Heterogeneous nuclear ribonucleoprotein K (HNRNPK), Canis lupus

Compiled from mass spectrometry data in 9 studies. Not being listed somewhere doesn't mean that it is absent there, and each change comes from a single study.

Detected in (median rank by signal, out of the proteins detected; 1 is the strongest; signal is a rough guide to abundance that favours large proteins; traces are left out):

* endothelial colony-forming cells: #53 of 7200 (1 study)
* MDCK cells (Canis lupus familiaris with Influenza A virus): #50 of 1300 (1 study)
* SI-6 cells (Canis lupus familiaris with Influenza A virus): #51 of 1300 (1 study)
* mammary tumor: #87 of 2000 (1 study)
* mammary gland stroma: #83 of 160 (1 study)

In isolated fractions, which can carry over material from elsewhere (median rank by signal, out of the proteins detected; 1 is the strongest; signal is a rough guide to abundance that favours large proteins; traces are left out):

* MDCK cells, extracellular vesicles: #69 of 780 (1 study)
* jejunum, mucus: #200 of 3500 (1 study)
* ileum, mucus: #240 of 3100 (1 study)
* duodenum, mucus: #250 of 3300 (1 study)
* distal colon, mucus: #270 of 3600 (1 study)
* adipose-derived mesenchymal stem cells, culture medium: #110 of 580 (2 studies, 46 to 180)
* proximal colon, mucus: #310 of 3200 (1 study)
* dog uterine stromal cells, extracellular vesicles: #270 of 2200 (1 study)
* cecum, mucus: #430 of 2700 (1 study)